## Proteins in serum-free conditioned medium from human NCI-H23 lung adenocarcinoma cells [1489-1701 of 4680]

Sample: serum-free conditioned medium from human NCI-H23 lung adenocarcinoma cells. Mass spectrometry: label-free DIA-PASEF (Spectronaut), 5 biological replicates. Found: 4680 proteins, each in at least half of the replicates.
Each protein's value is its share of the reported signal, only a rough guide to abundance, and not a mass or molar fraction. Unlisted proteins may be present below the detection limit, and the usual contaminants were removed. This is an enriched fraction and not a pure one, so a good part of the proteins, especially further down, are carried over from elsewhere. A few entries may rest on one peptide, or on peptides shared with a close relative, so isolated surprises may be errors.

rank	gene	protein	amount (ppm)	found in	annotated in
1489	OSBP	Oxysterol-binding protein 1	85	5/5	cytoplasm and cytosol
1490	PSMD10	26S proteasome non-ATPase regulatory subunit 10	85	5/5	cytoplasm and nucleus
1491	ELAC2	Zinc phosphodiesterase ELAC protein 2	85	5/5	mitochondrion and nucleus
1492	PRRC2A	Protein PRRC2A	85	5/5	cytoplasm and nucleus
1493	TP53I3	Quinone oxidoreductase PIG3	85	5/5	
1494	EIPR1	EARP and GARP complex-interacting protein 1	85	5/5	Golgi
1495	PRCC	Proline-rich protein PRCC	85	5/5	nucleus
1496	GATAD1	GATA zinc finger domain-containing protein 1	85	4/5	nucleus
1497	DYNLL1	Dynein light chain 1, cytoplasmic	85	5/5	cytoplasm and cytoskeleton
1498	PPP6R3	Serine/threonine-protein phosphatase 6 regulatory subunit 3	85	5/5	cytoplasm and nucleus
1499	CIRBP	Cold-inducible RNA-binding protein	85	5/5	nucleus and nucleoplasm
1500	PTPN12	Tyrosine-protein phosphatase non-receptor type 12	85	5/5	cytoplasm and cell junction
1501	ANXA6	Annexin A6	85	5/5	cytoplasm and melanosome
1502	DIS3L2	DIS3-like exonuclease 2	85	5/5	cytoplasm and p-body
1503	DUSP3	Dual specificity protein phosphatase 3	85	5/5	nucleus and cytoplasm
1504	EPDR1	Mammalian ependymin-related protein 1	85	5/5	lysosome and secreted
1505	NCBP1	Nuclear cap-binding protein subunit 1	85	5/5	nucleus and cytoplasm
1506	CYB5R2	NADH-cytochrome b5 reductase 2	84	5/5	
1507	SNRNP40	U5 small nuclear ribonucleoprotein 40 kDa protein	84	5/5	nucleus
1508	UCHL5	Ubiquitin carboxyl-terminal hydrolase isozyme L5	84	5/5	cytoplasm and nucleus
1509	DDX3X	ATP-dependent RNA helicase DDX3X	84	5/5	cell membrane and nucleus
1510	BAX	Apoptosis regulator BAX	84	5/5	mitochondrion and cytoplasm
1511	PNPO	Pyridoxine-5'-phosphate oxidase	84	5/5	
1512	PRRC2C	Protein PRRC2C	84	5/5	cytoplasm and stress granule
1513	STAMBP	STAM-binding protein	84	5/5	nucleus and membrane
1514	UBE2C	Ubiquitin-conjugating enzyme E2 C	84	5/5	
1515	MACROH2A1	Core histone macro-H2A.1	84	5/5	nucleus and chromosome
1516	GLTP	Glycolipid transfer protein	84	5/5	cytoplasm
1517	TRA2A	Transformer-2 protein homolog alpha	84	5/5	nucleus
1518	CHRAC1	Chromatin accessibility complex protein 1	84	5/5	nucleus
1519	TAPBP	Tapasin	83	5/5	endoplasmic reticulum
1520	MORF4L2	Mortality factor 4-like protein 2	83	5/5	nucleus
1521	SQSTM1	Sequestosome-1	83	5/5	cytoplasmic vesicle and autophagosome
1522	SLTM	SAFB-like transcription modulator	83	5/5	nucleus
1523	ZBTB8OS	Protein archease	83	5/5	
1524	VASP	Vasodilator-stimulated phosphoprotein	83	5/5	cytoplasm and cytoskeleton
1525	BPNT1	3'(2'),5'-bisphosphate nucleotidase 1	83	5/5	
1526	RAB5C	Ras-related protein Rab-5C	83	5/5	cell membrane and early endosome membrane
1527	GNAO1	Guanine nucleotide-binding protein G(o) subunit alpha	83	5/5	cell membrane and membrane
1528	FEN1	Flap endonuclease 1	83	5/5	nucleus and nucleolus
1529	ME2	NAD-dependent malic enzyme, mitochondrial	83	5/5	mitochondrion
1530	CAPNS1	Calpain small subunit 1	82	5/5	cytoplasm and cell membrane
1531	NDRG1	Protein NDRG1	82	5/5	cytoplasm and cytosol
1532	MYADM	Myeloid-associated differentiation marker	82	5/5	membrane
1533	CCDC9	Coiled-coil domain-containing protein 9	82	5/5	
1534	AK1	Adenylate kinase isoenzyme 1	82	5/5	cytoplasm
1535	WIPF2	WAS/WASL-interacting protein family member 2	82	5/5	cytoplasm and cytoskeleton
1536	GNPNAT1	Glucosamine 6-phosphate N-acetyltransferase	82	5/5	Golgi and endosome membrane
1537	ATP6V1E1	V-type proton ATPase subunit E 1	81	5/5	apical cell membrane and cytoplasmic vesicle
1538	RAB10	Ras-related protein Rab-10	81	5/5	cytoplasmic vesicle membrane and Golgi
1539	GET3	ATPase GET3	81	5/5	cytoplasm and endoplasmic reticulum
1540	PPP2R1B	Serine/threonine-protein phosphatase 2A 65 kDa regulatory subunit A beta isoform	81	5/5	
1541	POFUT1	GDP-fucose protein O-fucosyltransferase 1	81	5/5	endoplasmic reticulum
1542	VAMP2	Vesicle-associated membrane protein 2	81	5/5	cytoplasmic vesicle and secretory vesicle
1543	ZC3H15	Zinc finger CCCH domain-containing protein 15	81	5/5	cytoplasm and nucleus
1544	EIF3H	Eukaryotic translation initiation factor 3 subunit H	81	5/5	cytoplasm
1545	CDH10	Cadherin-10	81	5/5	cell membrane
1546	UGGT1	UDP-glucose:glycoprotein glucosyltransferase 1	81	5/5	endoplasmic reticulum
1547	IL18	Interleukin-18	81	5/5	cytoplasm and cytosol
1548	CLINT1	Clathrin interactor 1	81	5/5	cytoplasm and perinuclear region
1549	COA4	Cytochrome c oxidase assembly factor 4 homolog, mitochondrial	80	5/5	mitochondrion
1550	EPHB4	Ephrin type-B receptor 4	80	5/5	cell membrane
1551	SNX6	Sorting nexin-6	80	5/5	early endosome and early endosome membrane
1552	GMPPB	Mannose-1-phosphate guanylyltransferase catalytic subunit beta	80	5/5	cytoplasm
1553	RRS1	Ribosome biogenesis regulatory protein homolog	80	4/5	nucleus and nucleolus
1554	PPP3CA	Protein phosphatase 3 catalytic subunit alpha	80	5/5	cytoplasm and cell membrane
1555	NSUN2	RNA cytosine C(5)-methyltransferase NSUN2	80	5/5	nucleus and nucleolus
1556	CLDN1	Claudin-1	80	5/5	cell junction and tight junction
1557	SLC1A5	Neutral amino acid transporter B(0)	79	5/5	cell membrane and melanosome
1558	NCR3LG1	Natural cytotoxicity triggering receptor 3 ligand 1	79	5/5	cell membrane
1559	CPS1	Carbamoyl-phosphate synthase [ammonia], mitochondrial	79	5/5	mitochondrion and nucleus
1560	NRG1	Pro-neuregulin-1, membrane-bound isoform	79	5/5	cell membrane and secreted
1561	LGALS3	Galectin-3	79	5/5	cytoplasm and nucleus
1562	RPL9	Large ribosomal subunit protein uL6	79	5/5	cytoplasm
1563	SHTN1	Shootin-1	79	5/5	perikaryon and cell projection
1564	NEO1	Neogenin	79	5/5	cell membrane
1565	TFAM	Transcription factor A, mitochondrial	79	5/5	mitochondrion
1566	RBM12	RNA-binding protein 12	79	5/5	nucleus
1567	NOMO3/NOMO1/NOMO2	BOS complex subunit NOMO3	79	5/5	endoplasmic reticulum
1568	PHF3	PHD finger protein 3	79	5/5	
1569	NUP37	Nucleoporin Nup37	79	5/5	chromosome and centromere
1570	NFYC	Nuclear transcription factor Y subunit gamma	78	5/5	nucleus
1571	LAMP2	Lysosome-associated membrane glycoprotein 2	78	5/5	lysosome and endosome membrane
1572	GATD3	Glutamine amidotransferase-like class 1 domain-containing protein 3, mitochondrial	78	5/5	mitochondrion
1573	FAHD2A	Oxaloacetate tautomerase FAHD2A, mitochondrial	78	5/5	mitochondrion
1574	SUPT5H	Transcription elongation factor SPT5	78	5/5	nucleus
1575	CRIPT	Cysteine-rich PDZ-binding protein	78	5/5	cytoplasm and synapse
1576	HDAC1	Histone deacetylase 1	78	5/5	nucleus
1577	DCTN1	Dynactin subunit 1	78	5/5	cytoplasm and cytoskeleton
1578	LHPP	Phospholysine phosphohistidine inorganic pyrophosphate phosphatase	78	5/5	cytoplasm and nucleus
1579	WASF2	Actin-binding protein WASF2	78	5/5	cytoplasm and cytoskeleton
1580	KPNA3	Importin subunit alpha-4	78	5/5	cytoplasm and nucleus
1581	DNMT1	DNA (cytosine-5)-methyltransferase 1	78	5/5	nucleus
1582	HAGH	Hydroxyacylglutathione hydrolase, mitochondrial	78	5/5	mitochondrion and cytoplasm
1583	DSC2	Desmocollin-2	78	5/5	cell membrane and cell junction
1584	LSR	Lipolysis-stimulated lipoprotein receptor	78	5/5	cell membrane and cell junction
1585	CHST14	Carbohydrate sulfotransferase 14	77	5/5	Golgi
1586	GPS1	COP9 signalosome complex subunit 1	77	5/5	cytoplasm and nucleus
1587	POTEKP	Putative beta-actin-like protein 3	77	5/5	cytoplasm and cytoskeleton
1588	USP7	Ubiquitin carboxyl-terminal hydrolase 7	77	5/5	nucleus and cytoplasm
1589	SUGP2	SURP and G-patch domain-containing protein 2	77	3/5	nucleus
1590	MRC2	C-type mannose receptor 2	77	5/5	membrane
1591	CCDC6	Coiled-coil domain-containing protein 6	77	5/5	cytoplasm and cytoskeleton
1592	PQBP1	Polyglutamine-binding protein 1	77	5/5	nucleus and cytoplasmic granule
1593	G3BP2	Ras GTPase-activating protein-binding protein 2	77	5/5	cytoplasm and stress granule
1594	CSNK2A1/CSNK2A3	Casein kinase II subunit alpha	77	5/5	nucleus
1595	LIN7A	Protein lin-7 homolog A	77	5/5	cell membrane and basolateral cell membrane
1596	NIPSNAP2	Protein NipSnap homolog 2	77	5/5	mitochondrion
1597	NHLRC2	NHL repeat-containing protein 2	77	5/5	cytoplasm and cytosol
1598	CAP2	Adenylyl cyclase-associated protein 2	77	5/5	cell membrane
1599	AK4	Adenylate kinase 4, mitochondrial	77	5/5	mitochondrion
1600	ZFR	Zinc finger RNA-binding protein	76	5/5	nucleus and cytoplasm
1601	USP39	Ubiquitin carboxyl-terminal hydrolase 39	76	5/5	nucleus
1602	DKC1	H/ACA ribonucleoprotein complex subunit DKC1	76	5/5	nucleus and nucleolus
1603	SEC22B	Vesicle-trafficking protein SEC22b	76	5/5	endoplasmic reticulum and Golgi
1604	RTCA	RNA 3'-terminal phosphate cyclase	76	5/5	nucleus and nucleoplasm
1605	ZCCHC8	Zinc finger CCHC domain-containing protein 8	76	5/5	nucleus and nucleoplasm
1606	MSH2	DNA mismatch repair protein Msh2	76	5/5	nucleus and chromosome
1607	PAAF1	Proteasomal ATPase-associated factor 1	76	5/5	
1608	RAE1	mRNA export factor RAE1	76	5/5	cytoplasm and nucleus
1609	CSTF1	Cleavage stimulation factor subunit 1	76	5/5	nucleus
1610	LSM2	U6 snRNA-associated Sm-like protein LSm2	75	5/5	nucleus
1611	TGFB2	Transforming growth factor beta-2 proprotein	75	5/5	secreted and extracellular space
1612	NAGK	N-acetyl-D-glucosamine kinase	75	5/5	
1613	CD58	Lymphocyte function-associated antigen 3	75	5/5	cell membrane
1614	NUDT1	Oxidized purine nucleoside triphosphate hydrolase	75	5/5	cytoplasm and cytosol
1615	LIPA	Lysosomal acid lipase/cholesteryl ester hydrolase	75	5/5	lysosome
1616	NIP7	60S ribosome subunit biogenesis protein NIP7 homolog	75	5/5	nucleus and nucleolus
1617	NME2P1	Putative nucleoside diphosphate kinase	75	5/5	
1618	NAA20	N-alpha-acetyltransferase 20	75	5/5	cytoplasm and nucleus
1619	PBK	Lymphokine-activated killer T-cell-originated protein kinase	75	5/5	
1620	ISG15	Ubiquitin-like protein ISG15	75	5/5	cytoplasm and secreted
1621	ASDURF	ASNSD1 upstream open reading frame protein	75	5/5	cytoplasm
1622	GALNT12	Polypeptide N-acetylgalactosaminyltransferase 12	75	5/5	Golgi
1623	FARSA	Phenylalanine--tRNA ligase alpha subunit	75	5/5	cytoplasm
1624	EXT1	Exostosin-1	75	5/5	Golgi and endoplasmic reticulum
1625	FKBP10	Peptidyl-prolyl cis-trans isomerase FKBP10	74	5/5	endoplasmic reticulum
1626	PIK3C3	Phosphatidylinositol 3-kinase catalytic subunit type 3	74	5/5	midbody and late endosome
1627	PAK1	Serine/threonine-protein kinase PAK 1	74	5/5	cytoplasm and cell junction
1628	COPS7A	COP9 signalosome complex subunit 7a	74	5/5	cytoplasm and nucleus
1629	FXN	Frataxin, mitochondrial	74	5/5	mitochondrion and cytoplasm
1630	UNC119B	Protein unc-119 homolog B	74	5/5	cell projection and cilium
1631	EPS15L1	Epidermal growth factor receptor substrate 15-like 1	74	5/5	cell membrane and nucleus
1632	NOP58	Nucleolar protein 58	74	5/5	nucleus and nucleolus
1633	POLE3	DNA polymerase epsilon subunit 3	74	5/5	nucleus
1634	FKBP9	Peptidyl-prolyl cis-trans isomerase FKBP9	74	5/5	endoplasmic reticulum
1635	PAK1IP1	p21-activated protein kinase-interacting protein 1	74	5/5	nucleus and nucleolus
1636	KPNA1	Importin subunit alpha-5	74	5/5	cytoplasm and nucleus
1637	ADISSP	Adipose-secreted signaling protein	74	5/5	secreted
1638	EIF4A2	Eukaryotic initiation factor 4A-II	74	5/5	
1639	PGM2L1	Glucose 1,6-bisphosphate synthase	74	5/5	cytoplasm and cytosol
1640	ZPR1	Zinc finger protein ZPR1	74	5/5	nucleus and nucleolus
1641	CD59	CD59 glycoprotein	74	5/5	cell membrane and secreted
1642	HK1	Hexokinase-1	74	5/5	mitochondrion and cytoplasm
1643	ATPAF2	ATP synthase mitochondrial F1 complex assembly factor 2	74	5/5	mitochondrion
1644	NIBAN2	Protein Niban 2	74	5/5	cytoplasm and cytosol
1645	WARS1	Tryptophan--tRNA ligase, cytoplasmic	74	5/5	cytoplasm
1646	DPY30	Protein dpy-30 homolog	74	5/5	nucleus and Golgi
1647	GEMIN5	Gem-associated protein 5	74	5/5	nucleus and nucleoplasm
1648	ARSA	Arylsulfatase A	73	5/5	endoplasmic reticulum and lysosome
1649	TRMT112	Multifunctional methyltransferase subunit TRM112-like protein	73	5/5	nucleus and nucleoplasm
1650	CUL3	Cullin-3	73	5/5	nucleus and Golgi
1651	RBM17	Splicing factor 45	73	5/5	nucleus
1652	SLC29A1	Equilibrative nucleoside transporter 1	73	5/5	basolateral cell membrane and apical cell membrane
1653	NAPRT	Nicotinate phosphoribosyltransferase	73	5/5	cytoplasm and cytosol
1654	UBQLN4	Ubiquilin-4	73	5/5	nucleus and cytoplasm
1655	RHEB	GTP-binding protein Rheb	73	5/5	endomembrane system and lysosome
1656	DNAJB1	DnaJ homolog subfamily B member 1	73	5/5	cytoplasm and nucleus
1657	YLPM1	YLP motif-containing protein 1	73	5/5	nucleus
1658	CHMP4B	Charged multivesicular body protein 4b	73	5/5	cytoplasm and cytosol
1659	VGF	Neurosecretory protein VGF	73	5/5	secreted and cytoplasmic vesicle
1660	GGA1	ADP-ribosylation factor-binding protein GGA1	73	5/5	Golgi and endosome membrane
1661	SOD2	Superoxide dismutase [Mn], mitochondrial	73	5/5	mitochondrion
1662	PSPC1	Paraspeckle component 1	73	5/5	nucleus and nucleolus
1663	GOLPH3	Golgi phosphoprotein 3	72	5/5	Golgi and mitochondrion
1664	UPF1	Regulator of nonsense transcripts 1	72	5/5	cytoplasm and p-body
1665	DYNC1LI1	Cytoplasmic dynein 1 light intermediate chain 1	72	5/5	cytoplasm and chromosome
1666	TES	Testin	72	5/5	cytoplasm and cell junction
1667	PMM1	Phosphomannomutase 1	72	5/5	cytoplasm
1668	MXRA8	Matrix remodeling-associated protein 8	72	5/5	cell membrane and cell junction
1669	PLD3	5'-3' exonuclease PLD3	72	5/5	endoplasmic reticulum and lysosome
1670	COPE	Coatomer subunit epsilon	72	5/5	cytoplasm and Golgi
1671	COPS5	COP9 signalosome complex subunit 5	72	5/5	cytoplasm and cytosol
1672	MAP2K3	Dual specificity mitogen-activated protein kinase kinase 3	72	5/5	
1673	SZRD1	SUZ RNA-binding domain-containing	72	5/5	
1674	HAPLN3	Hyaluronan and proteoglycan link protein 3	72	5/5	secreted and extracellular space
1675	SPRYD4	SPRY domain-containing protein 4	72	5/5	
1676	CARM1	Histone-arginine methyltransferase CARM1	72	5/5	nucleus and cytoplasm
1677	PXN	Paxillin	72	5/5	cytoplasm and cytoskeleton
1678	IFI35	Interferon-induced 35 kDa protein	72	5/5	cytoplasm and nucleus
1679	SRC	Proto-oncogene tyrosine-protein kinase Src	72	5/5	cell membrane and mitochondrion
1680	STK26	Serine/threonine-protein kinase 26	71	5/5	cytoplasm and Golgi
1681	GDF15	Growth/differentiation factor 15	71	5/5	secreted
1682	IGF2R	Cation-independent mannose-6-phosphate receptor	71	5/5	Golgi and endosome membrane
1683	PTK2	Focal adhesion kinase 1	71	5/5	cell junction and focal adhesion
1684	PSMG1	Proteasome assembly chaperone 1	71	5/5	cytoplasm and endoplasmic reticulum
1685	LTBP4	Latent-transforming growth factor beta-binding protein 4	71	5/5	secreted and extracellular space
1686	SNRPC	U1 small nuclear ribonucleoprotein C	71	5/5	nucleus
1687	CETN2	Centrin-2	71	5/5	cytoplasm and cytoskeleton
1688	POGLUT3	Protein O-glucosyltransferase 3	71	4/5	endoplasmic reticulum
1689	FSD1	Fibronectin type III and SPRY domain-containing protein 1	71	5/5	cytoplasm and cytoskeleton
1690	COX16	Cytochrome c oxidase assembly protein COX16 homolog, mitochondrial	71	5/5	mitochondrion
1691	MRI1	Methylthioribose-1-phosphate isomerase	71	5/5	nucleus and cytoplasm
1692	CUL2	Cullin-2	71	5/5	nucleus
1693	EXOSC9	Exosome complex component RRP45	71	5/5	cytoplasm and nucleus
1694	NLE1	Notchless protein homolog 1	70	5/5	nucleus and nucleolus
1695	PSMG4	Proteasome assembly chaperone 4	70	5/5	
1696	HMGCS1	Hydroxymethylglutaryl-CoA synthase, cytoplasmic	70	5/5	cytoplasm
1697	NUMA1	Nuclear mitotic apparatus protein 1	70	5/5	nucleus and nucleoplasm
1698	BACC1	BPTF-associated chromatin complex component 1	70	5/5	nucleus
1699	FLII	Protein flightless-1 homolog	70	5/5	nucleus and cytoplasm
1700	PLAA	Phospholipase A-2-activating protein	70	5/5	nucleus and cytoplasm
1701	CD47	Leukocyte surface antigen CD47	69	5/5	cell membrane